## Human THP-1 lysate proteins captured by double-stranded versus single-stranded interferon-stimulatory DNA

Interferon-stimulatory DNA (ISD) is a short synthetic DNA duplex that triggers type I interferon responses when it reaches the cytosol. Beads carrying the double-stranded ISD or its single strand alone were incubated with lysate from human THP-1 monocytic cells, and bound proteins were identified by label-free mass spectrometry.

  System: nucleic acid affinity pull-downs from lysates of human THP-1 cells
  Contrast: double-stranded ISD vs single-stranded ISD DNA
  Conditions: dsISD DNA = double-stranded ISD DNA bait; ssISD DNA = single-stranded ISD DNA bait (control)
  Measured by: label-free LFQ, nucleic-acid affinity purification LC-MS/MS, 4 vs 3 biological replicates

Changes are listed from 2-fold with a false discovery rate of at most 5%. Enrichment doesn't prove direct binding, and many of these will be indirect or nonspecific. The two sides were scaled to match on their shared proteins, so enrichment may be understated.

Of 375 proteins tested, 112 were enriched.

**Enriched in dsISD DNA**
gene,description,factor,q
PAXX,Protein PAXX,4900-fold,3e-08
RBPJ,Recombining binding protein suppressor of hairless,310-fold,6e-07
EWSR1,RNA-binding protein EWS,180-fold,1e-07
RFC1,Replication factor C subunit 1,150-fold,9e-07
HOXA10,Homeobox protein Hox-A10,120-fold,7e-07
MLX,Max-like protein X,78-fold,1e-06
TFEB,Transcription factor EB,61-fold,5e-07
MNDA,Myeloid cell nuclear differentiation antigen,54-fold,1e-07
CUX1,Homeobox protein cut-like 1,46-fold,0.002
DR1,Protein Dr1,41-fold,5e-07
CREB1,Cyclic AMP-responsive element-binding protein 1,41-fold,0.0001
JUND,Transcription factor JunD,40-fold,1e-06
ELF1,ETS-related transcription factor Elf-1,35-fold,3e-08
DNAJC9,DnaJ homolog subfamily C member 9,35-fold,3e-05
POLR2H,"DNA-directed RNA polymerases I, II, and III subunit RPABC3",34-fold,1e-05
ALX1,ALX homeobox protein 1,33-fold,8e-07
CDKN2AIP,CDKN2A-interacting protein,33-fold,4e-05
POLR1D,DNA-directed RNA polymerases I and III subunit RPAC2,26-fold,3e-07
DRAP1,Dr1-associated corepressor,25-fold,9e-07
MEF2D,Myocyte-specific enhancer factor 2D,24-fold,4e-07
DDX1,ATP-dependent RNA helicase DDX1,20-fold,9e-05
TOP1,DNA topoisomerase 1,18-fold,1e-07
RPN1,Dolichyl-diphosphooligosaccharide--protein glycosyltransferase subunit 1,18-fold,7e-07
POLR3G,DNA-directed RNA polymerase III subunit RPC7,17-fold,7e-07
SPI1,Transcription factor PU.1,16-fold,7e-07
RTCB,RNA-splicing ligase RtcB homolog,15-fold,9e-05
ZNF691,Zinc finger protein 691,15-fold,0.0002
H1-5,Histone H1.5,15-fold,0.0005
POLR3F,DNA-directed RNA polymerase III subunit RPC6,14-fold,0.0001
MAX,Protein max,13-fold,3e-05
RFC4,Replication factor C subunit 4,13-fold,2e-05
POLR3D,DNA-directed RNA polymerase III subunit RPC4,12-fold,8e-06
SUPT16H,FACT complex subunit SPT16,12-fold,0.0002
POLR1C,DNA-directed RNA polymerases I and III subunit RPAC1,12-fold,4e-05
CDKN2AIPNL,CDKN2AIP N-terminal-like protein,11-fold,3e-05
SFPQ,"Splicing factor, proline- and glutamine-rich",11-fold,8e-06
SERBP1,SERPINE1 mRNA-binding protein 1,11-fold,1e-06
TEFM,"Transcription elongation factor, mitochondrial",10-fold,6e-06
RFC2,Replication factor C subunit 2,9.6-fold,5e-05
BANF1,Barrier-to-autointegration factor,9.4-fold,2e-06
POLR3C,DNA-directed RNA polymerase III subunit RPC3,8.6-fold,0.0001
CRCP,DNA-directed RNA polymerase III subunit RPC9,8.3-fold,0.0005
APTX,Aprataxin,8-fold,6e-07
POLR3B,DNA-directed RNA polymerase III subunit RPC2,7.9-fold,7e-08
POLR2E,"DNA-directed RNA polymerases I, II, and III subunit RPABC1",7.8-fold,0.0002
POLR3H,DNA-directed RNA polymerase III subunit RPC8,7.4-fold,1e-05
RFC5,Replication factor C subunit 5,7.3-fold,2e-05
XRCC4,DNA repair protein XRCC4,7.1-fold,3e-06
POLR3E,DNA-directed RNA polymerase III subunit RPC5,7.1-fold,2e-06
H1-4/H1-2/H1-3,Histone H1.4,7.1-fold,2e-06
PYHIN1,Pyrin and HIN domain-containing protein 1,6.8-fold,0.0008
SIX3/SIX6,Homeobox protein SIX3,6.7-fold,1e-05
XRN2,5'-3' exoribonuclease 2,6.7-fold,7e-07
POLR3A,DNA-directed RNA polymerase III subunit RPC1,6.6-fold,9e-07
LUC7L2,Putative RNA-binding protein Luc7-like 2,6-fold,0.0003
UHRF1,E3 ubiquitin-protein ligase UHRF1,5.7-fold,0.0002
THYN1,Thymocyte nuclear protein 1,5.6-fold,0.008
LRRC59,Leucine-rich repeat-containing protein 59,5.3-fold,0.0002
OTX1/OTX2,Homeobox protein OTX1,5.3-fold,0.0004
HOXB4,Homeobox protein Hox-B4,5-fold,9e-05
MUTYH,Adenine DNA glycosylase,4.9-fold,0.0002
POLR3K,DNA-directed RNA polymerase III subunit RPC10,4.7-fold,0.0004
HMGA1,High mobility group protein HMG-I/HMG-Y,4.6-fold,0.005
H4C1,Histone H4,4.4-fold,6e-07
DDB2,DNA damage-binding protein 2,4.2-fold,3e-06
H2BC14/H2BC9/H2BC15/…,Histone H2B type 1-M,3.8-fold,4e-05
BARX1,Homeobox protein BarH-like 1,3.7-fold,0.002
YY1AP1/GON4L,YY1-associated protein 1,3.5-fold,7e-05
GBE1,"1,4-alpha-glucan-branching enzyme",3.3-fold,0.007
EPB41L2,Band 4.1-like protein 2,3.2-fold,0.0007
PARP2,Poly [ADP-ribose] polymerase 2,3.1-fold,3e-05
SSRP1,FACT complex subunit SSRP1,3.1-fold,0.01
PRKDC,DNA-dependent protein kinase catalytic subunit,2.9-fold,5e-06
H2AC18/H2AC20,Histone H2A type 2-A,2.9-fold,7e-05
KIFC1,Kinesin-like protein KIFC1,2.7-fold,0.0005
NKX2-4/NKX2-1,Homeobox protein Nkx-2.4,2.7-fold,0.02
H3C15,Histone H3.2,2.7-fold,0.0002
RPL13A,Large ribosomal subunit protein uL13,2.6-fold,0.05
DDB1,DNA damage-binding protein 1,2.1-fold,0.0004
SRP14,Signal recognition particle 14 kDa protein,2.1-fold,0.001
RPL18,Large ribosomal subunit protein eL18,2.1-fold,0.02
SRBD1,S1 RNA-binding domain-containing protein 1,2-fold,0.004
U2AF2,Splicing factor U2AF 65 kDa subunit,2-fold,0.007

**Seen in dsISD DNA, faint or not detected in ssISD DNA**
gene,protein_name,replicates_detected
ZNF24,Zinc finger protein 24,4/4
TAF15,TATA-binding protein-associated factor 2N,4/4
NRF1,Nuclear respiratory factor 1,4/4
PBX2,Pre-B-cell leukemia transcription factor 2,4/4
USF1,Upstream stimulatory factor 1,4/4
PBX3,Pre-B-cell leukemia transcription factor 3,4/4
YY1,Transcriptional repressor protein YY1,4/4
PKNOX1,Homeobox protein PKNOX1,4/4
TOP2A,DNA topoisomerase 2-alpha,4/4
NR2C2,Nuclear receptor subfamily 2 group C member 2,4/4
TMA7,Translation machinery-associated protein 7,4/4
RPN2,Dolichyl-diphosphooligosaccharide--protein glycosyltransferase subunit 2,4/4
BEND4,BEN domain-containing protein 4,4/4
FAM98B,Protein FAM98B,4/4
GFI1/GFI1B,Zinc finger protein Gfi-1,4/4
NTHL1,Endonuclease III-like protein 1,4/4
N4BP2,NEDD4-binding protein 2,4/4
FOSL2,Fos-related antigen 2,4/4
POU2F1,"POU domain, class 2, transcription factor 1",4/4
RBMX/RBMXL1,"RNA-binding motif protein, X chromosome",4/4
MEIS1/MEIS2/MEIS3/…,Homeobox protein Meis1,4/4
USF2,Upstream stimulatory factor 2,4/4
SREBF2,Sterol regulatory element-binding protein 2,4/4
HMBOX1,Homeobox-containing protein 1,4/4
SF3B2,Splicing factor 3B subunit 2,4/4
STT3B,Dolichyl-diphosphooligosaccharide--protein glycosyltransferase subunit STT3B,4/4
CCDC125,Coiled-coil domain-containing protein 125,4/4
RSL1D1,Ribosomal L1 domain-containing protein 1,4/4
RBM14,RNA-binding protein 14,4/4

Many enriched proteins are sequence-specific transcription factors (CREB1, JUND, YY1, USF1, NRF1, PU.1, PBX and MEIS family members) and factors that act at DNA ends or on duplex DNA, such as PAXX, XRCC4, TOP1 and TOP2A. MNDA belongs to the PYHIN family that also contains the DNA sensors AIM2 and IFI16. Because the bait is a short duplex with free ends and defined motifs, many of these binders reflect ordinary DNA-binding activity rather than immune sensing.